== Uncharacterized protein R10E11.5 (R10E11.5) in Caenorhabditis elegans ==

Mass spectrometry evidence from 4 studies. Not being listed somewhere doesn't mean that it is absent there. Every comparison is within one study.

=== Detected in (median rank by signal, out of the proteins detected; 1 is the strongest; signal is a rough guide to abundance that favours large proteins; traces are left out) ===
- whole organism	#3000 of 4700 (2 studies, 2900 to 3000)

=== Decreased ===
- adult day 12 vs adult day 2, both control RNAi — whole adult Caenorhabditis elegans worms fed E. coli HT115 — 1.6x (n=5)

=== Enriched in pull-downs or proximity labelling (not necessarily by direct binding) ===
- UFD-3 TurboID pull-down vs no TurboID control — streptavidin pull-downs from Caenorhabditis elegans worms — 4.4x (n=3)